# Bos taurus CTSD (Cathepsin D)

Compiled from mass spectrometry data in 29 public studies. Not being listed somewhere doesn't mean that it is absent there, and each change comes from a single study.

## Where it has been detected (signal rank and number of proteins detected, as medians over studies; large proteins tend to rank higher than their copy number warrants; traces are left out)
- granulosa cells — no. 42 of 4100 (1 study)
- kidney — no. 150 of 5200 (1 study)
- anterior pituitary — no. 140 of 3800 (1 study)
- corpus luteum — no. 120 of 1700 (1 study)
- vitreous humor — no. 120 of 1200 (1 study)
- endometrial epithelial cells — no. 160 of 1700 (1 study)
- myoblasts — no. 320 of 4800 (1 study)
- cottage cheese (microbial community with Bos taurus) — no. 120 of 700 (1 study)
- milk (Bos mutus with Bos taurus) — no. 98 of 410 (1 study)
- cumulus cells — no. 250 of 2100 (1 study)
- milk — no. 120 of 410 (2 studies, 110 to 130)
- cerebral cortex — no. 240 of 1200 (1 study)
- submandibular gland — no. 380 of 3100 (1 study)
- testis — no. 470 of 4400 (1 study)
- yogurt (microbial community with Bos taurus) — no. 180 of 580 (1 study)
- arcuate nucleus — no. 490 of 4300 (1 study)
- milk somatic cells — no. 290 of 1500 (1 study)
- kefir (microbial community with Bos taurus) — no. 150 of 390 (1 study)
- rumen epithelium — no. 530 of 3000 (1 study)
- blood serum — no. 220 of 400 (1 study)
- MDBK cells — no. 650 of 3100 (1 study)
- MDBK cells (Bos taurus with Caprine alphaherpesvirus 1) — no. 690 of 3100 (1 study)
- sour cream (microbial community with Bos taurus) — no. 270 of 400 (1 study)
- blastocyst — no. 700 of 2200 (2 studies, 160 to 1200)
- oocytes — no. 450 of 700 (2 studies, 360 to 540)
- embryo — no. 830 of 1700 (1 study)
- sperm — no. 910 of 1700 (1 study)

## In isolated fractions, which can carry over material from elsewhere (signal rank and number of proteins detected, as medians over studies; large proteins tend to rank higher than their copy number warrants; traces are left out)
- vitreous humor, extracellular vesicles — no. 120 of 970 (1 study)
- rod outer segments, membranes — no. 270 of 2900 (1 study)
- BL20 cells, extracellular vesicles (Bos taurus with Theileria annulata) — no. 180 of 810 (1 study)
- seminal plasma, extracellular vesicles — no. 260 of 1800 (1 study)
- heart, mitochondria — no. 510 of 3500 (1 study)
- ovarian medulla, decellularized extracellular matrix — no. 640 of 2200 (1 study)

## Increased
- estrous cycle day 8-12 vs day 5-7, in corpus luteum of German Fleckvieh dairy cows: 2-fold (n=8)
- estrous cycle day >18 vs day 13-17 (regression), in corpus luteum of German Fleckvieh dairy cows: 2.4-fold (n=8)
- conventional differentiation medium vs undifferentiated myoblasts in myoblast medium, in primary bovine myoblast lines derived from skeletal muscle and expanded in culture: 1.7-fold (n=2)

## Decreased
- heat inactivation after EV depletion vs heat inactivation before EV depletion, in small extracellular vesicles isolated by ultracentrifugation from foetal bovine serum: 1.6-fold (n=3)

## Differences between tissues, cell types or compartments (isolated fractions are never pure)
- endometrium vs oviduct, in Bos taurus decellularized extracellular matrix: 1.7-fold higher (n=10)